# Homo sapiens SH3 domain-binding protein 1 (SH3BP1) (entries 1 to 249 of 498)

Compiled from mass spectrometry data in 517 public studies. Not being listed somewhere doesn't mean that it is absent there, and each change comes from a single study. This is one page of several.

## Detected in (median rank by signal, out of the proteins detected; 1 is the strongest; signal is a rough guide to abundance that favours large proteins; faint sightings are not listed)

* memory T cells [no. 430 of 5500 (1 study)]
* MelJuSo cells [no. 550 of 6700 (1 study)]
* urothelial cells [no. 590 of 7500 (1 study)]
* CD4+CCR6+ T cells [no. 500 of 5000 (1 study)]
* spleen [no. 410 of 3200 (1 study)]
* CD3+ T cells [no. 400 of 3100 (1 study)]
* urothelial cells (Homo sapiens with BK polyomavirus) [no. 630 of 7500 (1 study)]
* peripheral blood mononuclear cells [no. 580 of 5900 (5 studies, 270 to 1100)]
* THP-1 macrophages (Homo sapiens with Vaccinia virus) [no. 660 of 7200 (1 study)]
* naive T cells [no. 600 of 5400 (1 study)]
* CD8+ CAR-T cells [no. 660 of 6400 (1 study)]
* regulatory T cells [no. 480 of 3100 (1 study)]
* CD8+ T cells [no. 420 of 2400 (2 studies, 370 to 480)]
* iPSC-derived microglia [no. 720 of 6500 (3 studies, 230 to 3600)]
* conventional CD4+ T cells [no. 530 of 3000 (1 study)]
* induced regulatory T cells [no. 600 of 3500 (1 study)]
* SKM-1 cells [no. 790 of 6000 (1 study)]
* microglia [no. 880 of 7200 (1 study)]
* THP-1 cells (Homo sapiens with Mycobacterium marinum) [no. 570 of 3100 (1 study)]
* activated CD4+ T cells [no. 610 of 3400 (1 study)]
* BxPC-3 cells [no. 650 of 3400 (2 studies)]
* monocyte-derived dendritic cells [no. 510 of 2100 (1 study)]
* pleura [no. 860 of 5500 (1 study)]
* macrophages [no. 700 of 3600 (2 studies, 590 to 810)]
* JJN-3 cells [no. 1100 of 8400 (1 study)]
* monocytes [no. 650 of 3000 (3 studies, 540 to 880)]
* CD4+ T cells [no. 870 of 5200 (4 studies, 390 to 3900)]
* OCI-Ly1 cells [no. 1100 of 7900 (1 study)]
* monocyte-derived mature dendritic cells [no. 800 of 3900 (1 study)]
* iPSC-derived macrophages [no. 930 of 5300 (3 studies, 750 to 3200)]
* PL-21 cells [no. 970 of 5700 (1 study)]
* intermediate monocytes [no. 820 of 4100 (1 study)]
* mature monocyte-derived dendritic cells [no. 810 of 3800 (1 study)]
* U1 cells (Homo sapiens with Human immunodeficiency virus 1) [no. 1100 of 6400 (1 study)]
* monocyte-derived mature dendritic cells (Homo sapiens with Human alphaherpesvirus 1) [no. 860 of 3900 (1 study)]
* T cells [no. 870 of 4000 (5 studies, 660 to 1000)]
* THP-1 macrophages [no. 990 of 5200 (8 studies, middle half 780 to 1200)]
* monocyte-derived mature dendritic cells (Homo sapiens with Human alphaherpesvirus 2) [no. 860 of 3900 (1 study)]
* kidney cortex [no. 440 of 960 (1 study)]
* mature monocyte-derived dendritic cells (Homo sapiens with human herpesvirus 2) [no. 880 of 3800 (1 study)]
* LS180 cells [no. 1500 of 11000 (1 study)]
* monocyte-derived macrophages [no. 1000 of 5000 (8 studies, middle half 920 to 1300)]
* mature monocyte-derived dendritic cells (Homo sapiens with human herpesvirus 1) [no. 910 of 3800 (1 study)]
* PLB-985 cells [no. 1200 of 5900 (1 study)]
* A431/CCKBR cells [no. 920 of 3500 (1 study)]
* neutrophils [no. 840 of 2900 (5 studies, 400 to 1300)]
* Kasumi-1 cells [no. 1100 of 5000 (2 studies, 980 to 1300)]
* CD34+ hematopoietic stem/progenitor cells [no. 1300 of 7000 (1 study)]
* HK-2 cells (Homo sapiens with Severe acute respiratory syndrome coronavirus 2) [no. 1000 of 4300 (1 study)]
* HaCaT cells [no. 1300 of 7100 (4 studies, 970 to 3500)]
* leukemic stem/progenitor cells [no. 1400 of 7800 (1 study)]
* NB4 cells [no. 1200 of 6000 (1 study)]
* blood neutrophils [no. 1000 of 4000 (5 studies, 830 to 1400)]
* U937 cells [no. 1200 of 5800 (5 studies, 970 to 1700)]
* SD-1 cells [no. 1200 of 5700 (1 study)]
* T2 cells [no. 1100 of 4700 (1 study)]
* placenta barrier model [no. 1400 of 7000 (1 study)]
* SNU-C5 cells (Homo sapiens with Escherichia coli) [no. 1600 of 9100 (1 study)]
* OCI-AML5 cells [no. 1300 of 5900 (1 study)]
* esophagus [no. 1300 of 5800 (3 studies, 1200 to 1600)]
* NCI-H929 cells [no. 1600 of 8500 (1 study)]
* lentoid bodies [no. 1600 of 8700 (1 study)]
* B cells [no. 930 of 2900 (3 studies, 560 to 1200)]
* KG-1 cells [no. 1400 of 6000 (1 study)]
* LOUCY cells [no. 1100 of 3600 (1 study)]
* HL-60 cells [no. 1300 of 5500 (4 studies, 1000 to 1800)]
* OCI-AML2 cells [no. 1400 of 6100 (1 study)]
* colorectal cancer organoids [no. 1400 of 6300 (2 studies, 1000 to 1900)]
* SNU-C5 cells [no. 1600 of 8000 (1 study)]
* HaCaT cells (Homo sapiens with Human alphaherpesvirus 1) [no. 1400 of 5800 (1 study)]
* HBEC3-KT cells [no. 1300 of 4600 (1 study)]
* ML-2 cells [no. 1400 of 5800 (1 study)]
* epidermis [no. 940 of 2400 (2 studies, 740 to 1100)]
* embryoid bodies [no. 1900 of 9500 (1 study)]
* choroid plexus organoids [no. 1500 of 6300 (1 study)]
* bronchial epithelial cells (Homo sapiens with Severe acute respiratory syndrome-related coronavirus) [no. 1400 of 5400 (1 study)]
* bronchial epithelial cells (Homo sapiens with Severe acute respiratory syndrome coronavirus 2) [no. 1400 of 5400 (1 study)]
* THP-1 cells (Homo sapiens with Semliki Forest virus) [no. 1400 of 4900 (1 study)]
* bone marrow leukemic blasts [no. 920 of 2200 (1 study)]
* tonsil [no. 1400 of 5000 (1 study)]
* intestinal epithelial cell monolayers [no. 1500 of 5500 (1 study)]
* mobilized peripheral blood CD34+ cells [no. 1800 of 8300 (1 study)]
* tumor [no. 1600 of 6200 (1 study)]
* jejunal mucosa [no. 1600 of 6400 (1 study)]
* RT-112 cells [no. 1000 of 2600 (2 studies, 660 to 1400)]
* peripheral blood leukemia cells [no. 1500 of 5600 (3 studies, 1500 to 1700)]
* THP-1 cells [no. 1500 of 5100 (15 studies, middle half 760 to 2000)]
* peripheral blood AML blasts [no. 1500 of 5500 (1 study)]
* SK-MEL-28 cells [no. 2200 of 11000 (1 study)]
* RC-K8 cells [no. 1900 of 7800 (1 study)]
* chronic lymphocytic leukemia cells [no. 1300 of 3800 (3 studies, 820 to 1800)]
* ACH-3P cells [no. 1100 of 2600 (1 study)]
* EOL-1 cells [no. 1600 of 5900 (1 study)]
* SeAx cells [no. 1300 of 3500 (1 study)]
* KM12 cells [no. 1800 of 6700 (1 study)]
* lymphoma cell lines [no. 2100 of 9100 (1 study)]
* OKF6/TERT1 cells [no. 1400 of 4100 (1 study)]
* KG-1a cells [no. 1700 of 6000 (1 study)]
* MDA-MB-468 cells [no. 1700 of 6200 (4 studies, 1100 to 2700)]
* ileum [no. 1300 of 3500 (1 study)]
* MEL202 R625G-DEG cells [no. 2000 of 7900 (1 study)]
* OCI-AML3 cells [no. 1600 of 5100 (2 studies, 1300 to 1900)]
* jejunal enterocytes [no. 1800 of 6200 (1 study)]
* urothelial tumoroids [no. 1400 of 3800 (1 study)]
* skin tumor [no. 1800 of 6500 (1 study)]
* SIG-M5 cells [no. 1700 of 5800 (1 study)]
* urothelial tumor cells [no. 1400 of 3700 (1 study)]
* SW1990 cells [no. 1900 of 7000 (1 study)]
* naive B cells [no. 1300 of 3300 (2 studies, 1200 to 1500)]
* MV4-11 cells [no. 1900 of 6700 (5 studies, 1300 to 4200)]
* colorectal adenoma [no. 1700 of 5200 (2 studies, 1600 to 1700)]
* enteroids [no. 1900 of 6300 (1 study)]
* HEL92.1.7 cells [no. 1800 of 5800 (1 study)]
* iPSC-derived myoblasts [no. 1800 of 5700 (1 study)]
* SET-2 cells [no. 1900 of 5900 (1 study)]
* oral squamous cell carcinoma [no. 1600 of 4600 (1 study)]
* iPSC-derived cardioids [no. 1700 of 4600 (1 study)]
* Ramos cells [no. 1800 of 5500 (4 studies, 1400 to 2200)]
* Huh7 cells (Homo sapiens with MERS coronavirus) [no. 2000 of 6900 (1 study)]
* SK-N-SH cells (Homo sapiens with Severe acute respiratory syndrome coronavirus 2) [no. 1700 of 4600 (1 study)]
* VL-17A cells [no. 1900 of 6100 (1 study)]
* skin [no. 1700 of 4700 (5 studies, 130 to 2300)]
* pelvis bone marrow [no. 1900 of 5500 (1 study)]
* vertebra [no. 1900 of 5700 (1 study)]
* bronchial epithelial cells [no. 1700 of 4600 (2 studies, 1500 to 1900)]
* peripheral blood leukocytes [no. 1600 of 4100 (1 study)]
* ME-1 cells [no. 1900 of 5800 (1 study)]
* MCF7 and T47D cells [no. 2200 of 7400 (1 study)]
* colon goblet cells [no. 2100 of 6800 (1 study)]
* bone marrow plasma cells [no. 1700 of 4400 (2 studies, 1300 to 2100)]
* DKFZ-BT66 cells [no. 1900 of 5700 (1 study)]
* stratum corneum [no. 1500 of 3500 (1 study)]
* melanoma [no. 2200 of 7300 (3 studies, 1000 to 3400)]
* K029A cells [no. 2100 of 6600 (1 study)]
* lung [no. 2400 of 8800 (3 studies, 1500 to 2900)]
* cancer cell lines [no. 2100 of 6600 (1 study)]
* pelvis [no. 2000 of 5400 (1 study)]
* iPSC-derived midbrain progenitor cells [no. 2200 of 6700 (1 study)]
* intestine [no. 1400 of 2600 (1 study)]
* LP-1 cells [no. 2400 of 8100 (1 study)]
* colon [no. 1800 of 4400 (5 studies, 600 to 3600)]
* intestinal organoid monolayers (Homo sapiens with microbial community) [no. 2100 of 6300 (1 study)]
* SCC13 cells [no. 1800 of 4400 (1 study)]
* skull [no. 1800 of 4200 (2 studies, 1000 to 2500)]
* RKO cells [no. 2100 of 6300 (4 studies, 1600 to 3400)]
* gingival crevicular fluid (Homo sapiens with microbial community) [no. 1300 of 2500 (1 study)]
* jejunal enteroids [no. 2200 of 6700 (1 study)]
* HPAC cells [no. 2200 of 6100 (1 study)]
* colon mucosa [no. 1700 of 3600 (2 studies, 1400 to 2000)]
* HCT116 cells [no. 2100 of 5900 (24 studies, middle half 1800 to 2700)]
* Burkitt lymphoma tumor [no. 2000 of 4900 (1 study)]
* BT-549 cells [no. 1900 of 4800 (1 study)]
* Mono-Mac-6 cells [no. 2200 of 6000 (1 study)]
* MM6 cells [no. 2200 of 5900 (1 study)]
* lung tumor [no. 2200 of 5700 (4 studies, 1100 to 3400)]
* BT-20 cells [no. 2600 of 8100 (1 study)]
* low-density neutrophils [no. 1600 of 3200 (1 study)]
* MOLT-16 cells [no. 1700 of 3400 (1 study)]
* HFFF-TERT fibroblasts [no. 2400 of 6900 (2 studies, 2100 to 2800)]
* tumor interstitial fluid [no. 1400 of 2200 (1 study)]
* AsPC-1 cells [no. 2200 of 5300 (2 studies, 1300 to 3000)]
* keratinocytes [no. 2100 of 4900 (1 study)]
* JSQ-3 cells [no. 1700 of 3300 (1 study)]
* iPSC-derived cardiomyocytes [no. 2800 of 8600 (2 studies, 2300 to 3300)]
* MOLM-13 cells [no. 2600 of 7600 (2 studies, 1300 to 4000)]
* WM239A cells [no. 2600 of 7200 (1 study)]
* AC16 cells (Homo sapiens with Severe acute respiratory syndrome coronavirus 2) [no. 2000 of 4400 (1 study)]
* SW480 cells [no. 2700 of 7900 (3 studies, 1600 to 4100)]
* JeKo-1 cells [no. 2300 of 5500 (1 study)]
* HFFF-TERT fibroblasts (Homo sapiens with Vaccinia virus) [no. 2600 of 6900 (2 studies, 2300 to 2900)]
* OCI cells [no. 1700 of 2900 (1 study)]
* CD4+ CAR-T cells [no. 2200 of 5100 (1 study)]
* urinary bladder [no. 2100 of 4600 (1 study)]
* mesenchymal stem cells [no. 2600 of 6900 (2 studies, 2200 to 3000)]
* RS4;11 cells [no. 2400 of 5800 (1 study)]
* induced pluripotent stem cells [no. 2800 of 7800 (10 studies, middle half 2200 to 3500)]
* foreskin fibroblasts [no. 3000 of 9000 (1 study)]
* renal proximal tubular epithelial cells [no. 2700 of 7500 (1 study)]
* UT-7 cells [no. 2400 of 5900 (1 study)]
* trophoblast stem cells [no. 2300 of 5200 (2 studies, 1100 to 3500)]
* synovial membrane [no. 2700 of 7000 (1 study)]
* MRC-5 cells [no. 2500 of 5900 (1 study)]
* pancreatic tumor [no. 2900 of 8200 (2 studies, 2300 to 3500)]
* HCT-15 cells [no. 2500 of 5900 (2 studies, 2100 to 2900)]
* QBI-293 cells [no. 2700 of 7000 (1 study)]
* Huh7 cells (Homo sapiens with SARS coronavirus) [no. 2600 of 6500 (1 study)]
* colon organoids [no. 2400 of 5400 (2 studies, 1900 to 2800)]
* MM.1S cells [no. 2400 of 5600 (6 studies, 1600 to 3300)]
* NALM-6 cells [no. 2900 of 8100 (1 study)]
* iPSC-derived cardiac cells [no. 2700 of 6800 (1 study)]
* HMy2.C1R cells [no. 2900 of 7700 (1 study)]
* MRC-5 cells (Homo sapiens with Simian adenovirus Y25 with Severe acute respiratory syndrome coronavirus 2) [no. 2500 of 5900 (1 study)]
* 143B cells [no. 2200 of 4500 (1 study)]
* skin-derived mast cells [no. 2100 of 4100 (1 study)]
* SQ20B cells [no. 1900 of 3200 (1 study)]
* BeWo b30 cells [no. 2100 of 4000 (1 study)]
* EGI-1 cells [no. 2500 of 5800 (1 study)]
* SCC61 cells [no. 1900 of 3300 (1 study)]
* AMO-1 cells [no. 2400 of 5300 (1 study)]
* BJ-5ta cells [no. 2700 of 6400 (1 study)]
* cultured cancer cells [no. 3000 of 8300 (1 study)]
* hTERT RPE-1 cells [no. 2900 of 7800 (2 studies, 2300 to 3600)]
* H9 embryonic stem cells [no. 2300 of 4600 (1 study)]
* breast tumor [no. 2400 of 4900 (3 studies, 1600 to 2800)]
* MD55A3 cells [no. 3000 of 7700 (1 study)]
* fibroblasts (Homo sapiens with Murine respirovirus) [no. 2900 of 7300 (1 study)]
* head and neck squamous cell carcinoma tumor [no. 3300 of 9200 (1 study)]
* skull bone marrow [no. 2200 of 4300 (1 study)]
* midbrain organoids [no. 2700 of 6300 (1 study)]
* WM-266-4 cells [no. 1700 of 2500 (1 study)]
* MEG-01 cells [no. 2900 of 7300 (2 studies, 2200 to 3700)]
* embryonic stem cells [no. 3100 of 8100 (4 studies, 2500 to 3900)]
* SW620 cells [no. 2900 of 7200 (2 studies, 2500 to 3400)]
* blood platelets [no. 2200 of 4100 (1 study)]
* craniopharyngioma [no. 2500 of 5300 (1 study)]
* CA1 region of hippocampus [no. 2600 of 5300 (1 study)]
* Huh7 cells [no. 3000 of 7400 (5 studies, 1700 to 4200)]
* renal proximal tubular epithelial cells (Homo sapiens with BK polyomavirus) [no. 3100 of 7500 (1 study)]
* liver [no. 2700 of 5900 (2 studies, 2200 to 3200)]
* N/TERT keratinocytes [no. 2400 of 4700 (1 study)]
* HCC1937 cells [no. 2300 of 4100 (1 study)]
* colon submucosa/wall [no. 2000 of 3000 (1 study)]
* pancreatic stroma [no. 2600 of 5300 (1 study)]
* aortic smooth muscle cells [no. 2600 of 5300 (1 study)]
* 22Rv1 cells [no. 2700 of 5600 (4 studies, 2100 to 3900)]
* patient-derived tumoroids [no. 2900 of 6600 (1 study)]
* pancreatic duct-like organoids [no. 2600 of 5200 (2 studies, 2300 to 2800)]
* fibroblasts [no. 3000 of 7000 (2 studies, 2900 to 3100)]
* prostate cancer cells [no. 3300 of 8400 (2 studies, 2800 to 3800)]
* Ishikawa cells [no. 3000 of 6800 (1 study)]
* acute myeloid leukemia cells [no. 2400 of 4300 (1 study)]
* SW480 and SW620 cells [no. 2200 of 3700 (1 study)]
* astrocytes (Homo sapiens with Severe acute respiratory syndrome coronavirus 2) [no. 2700 of 5600 (1 study)]
* skin fibroblasts [no. 3000 of 6500 (2 studies, 1700 to 4200)]
* HFFF-TERT fibroblasts (Homo sapiens with human cytomegalovirus) [no. 2800 of 5800 (1 study)]
* COR-L24 cells [no. 3400 of 8500 (1 study)]
* HT-29 cells [no. 3400 of 8300 (4 studies, 1900 to 4700)]
* platelets [no. 2100 of 3100 (1 study)]
* breast [no. 3000 of 6600 (2 studies, 2100 to 4000)]
* liver spheroids [no. 2900 of 5900 (1 study)]
* iPSC-derived retinal pigment epithelium [no. 3300 of 7600 (1 study)]
* exocrine pancreas parenchyma [no. 2900 of 5900 (1 study)]
* rectal cancer [no. 2400 of 4000 (1 study)]
* K562 cells [no. 3200 of 7000 (14 studies, middle half 2600 to 4000)]
* cancer-associated fibroblasts [no. 3100 of 6700 (2 studies, 2400 to 3800)]
* gastric cancer cell lines [no. 3300 of 7500 (1 study)]
* A2780 cells [no. 3300 of 7600 (2 studies, 3000 to 3600)]
* HepG2 cells [no. 3400 of 7800 (12 studies, middle half 3000 to 4200)]
* ovarian tumor [no. 3300 of 7300 (3 studies, 2900 to 4000)]